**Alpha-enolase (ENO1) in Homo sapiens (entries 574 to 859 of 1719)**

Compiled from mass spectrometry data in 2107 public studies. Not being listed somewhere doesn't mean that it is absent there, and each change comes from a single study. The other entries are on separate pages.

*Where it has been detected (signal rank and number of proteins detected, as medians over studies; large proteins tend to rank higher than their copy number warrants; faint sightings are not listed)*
CA1 region of hippocampus: no. 30 of 5300 (1 study)
HMEC-1 cells: no. 24 of 3300 (1 study)
patient-derived tumoroids: no. 34 of 6600 (1 study)
articular chondrocytes: no. 26 of 4000 (2 studies, 16 to 37)
prefrontal cortex: no. 17 of 1600 (3 studies, 5 to 65)
SEM cells: no. 38 of 8100 (1 study)
testicular peritubular cells: no. 22 of 2600 (2 studies, 16 to 27)
BT-474 cells: no. 32 of 5800 (4 studies, 31 to 43)
proximal tubular epithelial cells: no. 34 of 6400 (1 study)
naive pluripotent stem cells: no. 28 of 4300 (1 study)
lentoid bodies: no. 40 of 8700 (1 study)
H1688 cells: no. 20 of 2200 (1 study)
MKL-1 cells (Homo sapiens with Merkel cell polyomavirus): no. 27 of 3900 (1 study)
melanoma: no. 37 of 7300 (3 studies, 9 to 53)
infrarenal aorta: no. 21 of 2300 (1 study)
brain: no. 27 of 3800 (5 studies, 19 to 59)
gingival crevicular fluid: no. 13 of 880 (1 study)
adrenal gland: no. 35 of 6300 (3 studies, 31 to 95)
aortic smooth muscle cells: no. 32 of 5300 (1 study)
colorectal cancer organoids: no. 30 of 4600 (4 studies, 9 to 76)
iPSC-derived midbrain dopaminergic neurons: no. 36 of 6800 (2 studies, 11 to 62)
SK-N-BE(2) cells: no. 36 of 6600 (2 studies, 15 to 57)
HCCLM3 cells: no. 34 of 5800 (1 study)
epidermis of skin equivalent: no. 27 of 3700 (1 study)
entorhinal cortex: no. 31 of 4800 (1 study)
neutrophils: no. 24 of 2900 (5 studies, 15 to 28)
hCMEC/D3 cells: no. 34 of 5500 (2 studies, 13 to 54)
C-28/I2 cells: no. 28 of 3800 (1 study)
BE(2)-C cells: no. 34 of 5400 (2 studies, 20 to 47)
tear fluid and conjunctival cells: no. 15 of 1100 (1 study)
SCC-25 cells: no. 26 of 3300 (1 study)
proximal colon: no. 18 of 1600 (1 study)
head and neck squamous cell carcinoma tumor: no. 44 of 9200 (1 study)
iPSC-derived neural cells: no. 42 of 8300 (1 study)
LNCaP-abl cells: no. 20 of 1900 (1 study)
IMR-90 cells: no. 40 of 7500 (1 study)
organotypic epidermis: no. 38 of 6700 (1 study)
breast lobules: no. 14 of 900 (1 study)
Hs68 cells: no. 16 of 1200 (1 study)
HFFF2 cells (Homo sapiens with Human betaherpesvirus 5): no. 39 of 6800 (1 study)
skin tumor: no. 28 of 3500 (2 studies, 24 to 32)
adipose tissue mast cells: no. 26 of 3000 (1 study)
distal colon: no. 19 of 1600 (1 study)
fibroblasts: no. 36 of 5700 (6 studies, 14 to 250)
OCI-AML2 cells: no. 35 of 5200 (2 studies, 21 to 49)
blood neutrophils: no. 28 of 3500 (10 studies, middle half 22 to 42)
intrahepatic cholangiocarcinoma cell lines: no. 25 of 2700 (1 study)
patient-derived glioblastoma cells: no. 31 of 4100 (1 study)
skin organoid epidermis: no. 41 of 7100 (1 study)
oral squamous cell carcinoma: no. 33 of 4600 (1 study)
iPSC-derived neural stem cells: no. 19 of 1500 (1 study)
tumor-associated macrophages: no. 34 of 4700 (2 studies, 6 to 61)
iPSC-derived neural stem cells (Homo sapiens with Dengue virus): no. 19 of 1500 (1 study)
midbrain organoids: no. 32 of 4400 (2 studies, 13 to 52)
KM12 cells: no. 36 of 5500 (2 studies, 10 to 63)
spleen: no. 28 of 3200 (1 study)
MCF7 and T47D cells: no. 43 of 7400 (1 study)
iPSC-derived cardiomyocyte differentiation culture: no. 33 of 4400 (1 study)
NLF cells: no. 30 of 3600 (1 study)
white matter: no. 22 of 2000 (6 studies, 14 to 71)
exocrine pancreas parenchyma: no. 25 of 2500 (1 study)
lung: no. 29 of 3200 (10 studies, middle half 20 to 49)
terminal ileum: no. 20 of 1500 (1 study)
anus: no. 26 of 2600 (1 study)
fibroblasts (Homo sapiens with Murine respirovirus): no. 44 of 7300 (1 study)
C-33 A cells: no. 19 of 1400 (1 study)
iPSC-derived neurons: no. 42 of 6800 (6 studies, 4 to 120)
cerebellar cortex: no. 18 of 1100 (2 studies, 4 to 31)
RC-K8 cells: no. 46 of 7800 (1 study)
amnion: no. 24 of 2100 (1 study)
bone marrow mesenchymal stem cells: no. 33 of 4000 (3 studies, 10 to 33)
pleura: no. 39 of 5500 (1 study)
ascending colon: no. 25 of 2300 (1 study)
iPSC-derived cortical neurons: no. 39 of 5500 (2 studies, 32 to 46)
cerebral cortex: no. 36 of 4600 (6 studies, 18 to 69)
NB1 cells: no. 48 of 8300 (2 studies, 34 to 63)
Burkitt lymphoma tumor: no. 37 of 4900 (1 study)
low-grade serous ovarian cancer cells: no. 31 of 3400 (1 study)
ReN-derived astrocytes: no. 26 of 2300 (1 study)
circulating osteoprogenitor cells: no. 29 of 2900 (1 study)
RERF-LC-KJ cells: no. 31 of 3300 (1 study)
CuFi-5 cells: no. 33 of 3700 (1 study)
pluripotent stem cells: no. 41 of 5600 (1 study)
ocular surface: no. 22 of 1600 (1 study)
brain organoids (Homo sapiens with Oropouche virus): no. 40 of 5200 (1 study)
endometrial organoids: no. 18 of 1100 (1 study)
Calu-3 cells: no. 48 of 7400 (2 studies, 16 to 80)
HPNE cells: no. 28 of 2600 (2 studies, 14 to 43)
dermal interstitial fluid: no. 20 of 1300 (1 study)
bone marrow leukemic blasts: no. 26 of 2200 (1 study)
cartilage: no. 14 of 620 (1 study)
BJ fibroblasts: no. 28 of 2500 (1 study)
endometrial stromal cells: no. 20 of 1300 (1 study)
synovial membrane: no. 47 of 7000 (1 study)
rectal cancer: no. 36 of 4000 (1 study)
frontal lobe: no. 31 of 3000 (1 study)
air-liquid interface bronchial epithelial cultures (Homo sapiens with Rhinovirus C): no. 25 of 1900 (1 study)
cardiac microtissue: no. 33 of 3300 (1 study)
paraganglioma: no. 34 of 3500 (1 study)
cancer-associated fibroblasts: no. 48 of 6700 (2 studies, 12 to 83)
breast tumor: no. 33 of 3200 (9 studies, middle half 30 to 77)
meningioma: no. 19 of 1100 (3 studies, 18 to 37)
osteoblasts: no. 49 of 7100 (1 study)
medulloblastoma tumor: no. 53 of 8300 (1 study)
brainstem: no. 37 of 4000 (1 study)
pancreatic islets: no. 40 of 4700 (3 studies, 21 to 66)
epiretinal membrane: no. 20 of 1200 (1 study)
LGG275 astrocytoma cells: no. 43 of 5300 (1 study)
bone marrow plasma cells: no. 42 of 4900 (2 studies, 26 to 57)
WM989-A6-G3 cells: no. 10 of 280 (1 study)
adipose-derived stem cells: no. 33 of 3100 (1 study)
cervical squamous cell carcinoma cells: no. 48 of 6300 (1 study)
Huh7 cells (Homo sapiens with MERS coronavirus): no. 50 of 6900 (1 study)
blastocyst: no. 46 of 5800 (1 study)
iPSC-derived astrocytes: no. 50 of 6800 (4 studies, 10 to 87)
iris: no. 32 of 2800 (1 study)
kidney cortex: no. 34 of 3100 (3 studies, 24 to 45)
endothelial cells: no. 32 of 2700 (2 studies, 19 to 44)
skin mast cells: no. 33 of 2900 (1 study)
astrocytes (Homo sapiens with Severe acute respiratory syndrome coronavirus 2): no. 46 of 5600 (1 study)
NCI-H23 cells: no. 46 of 5400 (2 studies, 21 to 70)
jejunal mucosa: no. 50 of 6400 (1 study)
MSTO-211H spheroids: no. 12 of 360 (1 study)
carotid artery: no. 22 of 1200 (2 studies, 20 to 24)
maternal-fetal contact region: no. 22 of 1200 (1 study)
esophagus: no. 34 of 2800 (6 studies, 13 to 300)
esophageal epithelium: no. 32 of 2500 (1 study)
perirhinal cortex: no. 45 of 4900 (1 study)
white blood cells: no. 30 of 2100 (2 studies, 16 to 43)
iPSC-derived neural stem cells (Homo sapiens with Zika virus): no. 25 of 1500 (1 study)
uterine fluid: no. 32 of 2400 (1 study)
WI-38 cells: no. 33 of 2500 (1 study)
tear fluid: no. 30 of 2100 (8 studies, middle half 24 to 40)
HFFF2 cells: no. 54 of 6700 (1 study)
upper respiratory tract swabs (Homo sapiens with Severe acute respiratory syndrome coronavirus 2): no. 23 of 1200 (1 study)
iPSC-derived cardiomyocytes: no. 45 of 4600 (8 studies, middle half 16 to 72)
induced hepatocytes: no. 51 of 5900 (1 study)
MDA-MB-435 cells: no. 30 of 2000 (1 study)
lymph node: no. 30 of 2000 (1 study)
cardiac organoids: no. 49 of 5200 (2 studies, 45 to 53)
pancreatic β-like cell spheroids: no. 33 of 2400 (1 study)
neuroblastoma cells: no. 27 of 1600 (3 studies, 11 to 40)
NUGC-4 cells: no. 33 of 2300 (1 study)
hepatic stellate cells: no. 55 of 6400 (1 study)
jejunal enterocytes: no. 54 of 6200 (1 study)
stratum corneum: no. 30 of 1800 (2 studies, 25 to 34)
embryo: no. 24 of 1200 (1 study)
platelets: no. 39 of 3100 (7 studies, 32 to 52)
transplanted colon organoids: no. 48 of 4700 (1 study)
iPSC-derived podocytes: no. 41 of 3400 (1 study)
honeycomb cyst airway: no. 42 of 3500 (1 study)
gingival epithelial cells: no. 24 of 1100 (1 study)
hematopoietic stem cells: no. 42 of 3500 (1 study)
differentiated SH-SY5Y cells: no. 26 of 1300 (1 study)
stem cell-derived islets: no. 49 of 4700 (1 study)
glioblastoma stem cells: no. 40 of 2900 (2 studies, 8 to 71)
RH36 cells: no. 48 of 4300 (1 study)
middle temporal gyrus: no. 42 of 3200 (1 study)
NBL-S cells: no. 46 of 3900 (1 study)
ileum: no. 44 of 3500 (1 study)
colon goblet cells: no. 61 of 6800 (1 study)
blood platelets: no. 38 of 2600 (4 studies, 22 to 85)
nasal secretions: no. 28 of 1400 (1 study)
A431 cells: no. 59 of 6200 (4 studies, 5 to 120)
primary hepatocytes: no. 53 of 4900 (3 studies, 43 to 59)
breast: no. 39 of 2600 (5 studies, 30 to 59)
IMR-32 cells: no. 43 of 3200 (1 study)
urothelial tumor cells: no. 47 of 3700 (1 study)
HSMM-C3 cells: no. 50 of 4100 (1 study)
induced neurons: no. 61 of 5900 (5 studies, 22 to 340)
decidua: no. 35 of 1900 (1 study)
melanoma tumor: no. 42 of 2700 (1 study)
TT cells: no. 73 of 8100 (1 study)
pelvis: no. 60 of 5400 (1 study)
trigeminal ganglion: no. 39 of 2300 (1 study)
thyroid gland: no. 52 of 4000 (3 studies, 40 to 88)
myospheres: no. 41 of 2500 (1 study)
lens: no. 24 of 880 (2 studies, 17 to 32)
RMG-1 cells: no. 42 of 2500 (1 study)
HCT-15 cells: no. 64 of 5900 (2 studies, 21 to 110)
SF188 cells: no. 44 of 2800 (1 study)
ovary: no. 50 of 3600 (2 studies, 46 to 55)
inner limiting membrane: no. 22 of 670 (1 study)
colon submucosa/wall: no. 47 of 3000 (1 study)
cortical neurons: no. 40 of 2200 (1 study)
astrocytes (Homo sapiens with Human immunodeficiency virus 1 with Severe acute respiratory syndrome coronavirus 2): no. 65 of 5600 (1 study)
internal thoracic artery endothelial cells: no. 48 of 3000 (1 study)
liver spheroids: no. 54 of 3700 (2 studies, 52 to 55)
HFF cells infected with parasites (Toxoplasma gondii with Homo sapiens): no. 57 of 4000 (1 study)
urothelial tumoroids: no. 56 of 3800 (1 study)
carotid atherosclerotic plaque: no. 50 of 3000 (2 studies, 44 to 56)
VM-Cub-1 cells: no. 45 of 2400 (1 study)
foreskin fibroblasts: no. 51 of 3000 (3 studies, 30 to 70)
cerebellar white matter: no. 28 of 890 (1 study)
valve interstitial cells: no. 82 of 7600 (1 study)
adipocytes: no. 58 of 3700 (2 studies, 41 to 75)
prostate: no. 48 of 2500 (5 studies, 23 to 98)
hepatocyte spheroids: no. 54 of 3200 (3 studies, 30 to 61)
sensorimotor cortex: no. 55 of 3200 (1 study)
craniopharyngioma: no. 59 of 3600 (1 study)
dental pulp: no. 29 of 870 (1 study)
pancreatic tumor epithelium: no. 56 of 3200 (1 study)
iPSC-derived skeletal muscle cells: no. 34 of 1200 (1 study)
BPH1 cells: no. 40 of 1600 (1 study)
epidermal keratinocytes: no. 55 of 2900 (3 studies, 10 to 87)
femoral artery: no. 62 of 3600 (1 study)
TIG-3 cells: no. 84 of 6700 (1 study)
prostate cancer cells: no. 70 of 4500 (4 studies, 8 to 320)
lymph node perfusate: no. 40 of 1500 (1 study)
motor cortex: no. 58 of 3000 (1 study)
thoracic aorta: no. 89 of 6800 (1 study)
outer annulus fibrosus: no. 42 of 1500 (1 study)
pelvis bone marrow: no. 80 of 5500 (1 study)
cerebral thrombus: no. 25 of 530 (1 study)
liver: no. 74 of 4700 (21 studies, middle half 46 to 100)
mammary xenograft tumor (Homo sapiens with Mus musculus): no. 98 of 8100 (1 study)
T-ALL cells: no. 76 of 4800 (2 studies, 7 to 140)
skin: no. 46 of 1800 (17 studies, middle half 37 to 70)
colon: no. 58 of 2700 (11 studies, middle half 38 to 65)
leukocytes: no. 33 of 880 (1 study)
epithelium overlying fibroblastic foci: no. 56 of 2500 (1 study)
tubulointerstitium: no. 40 of 1300 (1 study)
NCM460 cells: no. 41 of 1300 (1 study)
lung alveoli: no. 46 of 1700 (1 study)
gingival crevicular fluid (Homo sapiens with microbial community): no. 56 of 2500 (1 study)
small intestine epithelium: no. 34 of 890 (1 study)
QH cells: no. 69 of 3500 (1 study)
skin epidermis: no. 18 of 240 (1 study)
medial ganglionic eminence: no. 33 of 760 (1 study)
SGBS preadipocytes: no. 61 of 2600 (1 study)
sperm: no. 61 of 2600 (9 studies, middle half 40 to 99)
OE33 cells: no. 81 of 4600 (2 studies, 48 to 110)
colon mucosa: no. 74 of 3700 (4 studies, 42 to 140)
pancreatic stroma: no. 54 of 2000 (1 study)
seminal vesicle: no. 52 of 1800 (1 study)
dorsal subventricular zone: no. 34 of 770 (1 study)
left atrium: no. 89 of 5300 (1 study)
gastric tumor tissue immune cells: no. 50 of 1600 (1 study)
striatum: no. 36 of 840 (1 study)
small airway: no. 64 of 2600 (1 study)
subplate: no. 36 of 830 (1 study)
prostate tumor orthograft (Homo sapiens with Mus musculus): no. 68 of 3000 (1 study)
testis: no. 80 of 3900 (2 studies, 39 to 120)
duodenum: no. 47 of 1300 (2 studies, 45 to 49)
lateral ganglionic eminence: no. 36 of 770 (1 study)
CaOV3 cells: no. 92 of 5000 (1 study)
fibroblastic foci: no. 58 of 2000 (2 studies, 53 to 64)
thrombus: no. 55 of 1800 (2 studies, 33 to 77)
lung airway cells: no. 51 of 1500 (1 study)
pancreatic tumor stroma: no. 58 of 1900 (1 study)
spinal cord: no. 38 of 820 (1 study)
telencephalic organoids: no. 100 of 5900 (1 study)
mammary gland: no. 41 of 950 (1 study)
ileal surface epithelium: no. 44 of 1100 (1 study)
NCI-H292 cells: no. 62 of 2000 (1 study)
inner annulus fibrosus: no. 43 of 970 (1 study)
skin dermal-epidermal junction: no. 42 of 920 (1 study)
fibroblasts (Homo sapiens with Human betaherpesvirus 5): no. 120 of 6900 (1 study)
H292 cells: no. 57 of 1700 (1 study)
colorectal adenoma: no. 100 of 5200 (2 studies, 95 to 110)
mature scar: no. 53 of 1400 (1 study)
sputum: no. 44 of 960 (5 studies, 25 to 160)
left ventricle: no. 110 of 5600 (4 studies, 89 to 200)
gastric tumor tissue: no. 55 of 1500 (1 study)
placenta: no. 57 of 1600 (3 studies, 24 to 62)
adrenal medulla: no. 71 of 2400 (1 study)
mitral valve: no. 62 of 1900 (2 studies, 45 to 80)
visceral adipose tissue: no. 69 of 2300 (3 studies, 52 to 120)
NP/inner annulus fibrosus: no. 46 of 990 (1 study)
iPSC-derived cardioids: no. 99 of 4600 (1 study)
sweat: no. 44 of 920 (2 studies, 43 to 46)
urinary bladder: no. 59 of 1600 (1 study)
right atrium: no. 110 of 5200 (2 studies, 94 to 120)
sural nerve: no. 47 of 920 (1 study)
coronary artery: no. 46 of 880 (1 study)
exocrine pancreas: no. 120 of 5800 (2 studies, 92 to 140)
sonicate fluid: no. 67 of 1900 (2 studies)
mesenchymal stem cells: no. 110 of 4800 (4 studies, 12 to 260)
aortic valve: no. 98 of 3800 (1 study)
MCF7-TR cells: no. 57 of 1300 (1 study)
dermis: no. 68 of 1800 (2 studies, 64 to 71)
thyroid: no. 71 of 1900 (3 studies, 39 to 72)
saliva: no. 36 of 500 (16 studies, middle half 18 to 71)
soleus muscle: no. 110 of 4700 (2 studies, 88 to 140)
menstrual blood-derived mesenchymal stem cells: no. 59 of 1300 (1 study)
alveoli: no. 62 of 1400 (1 study)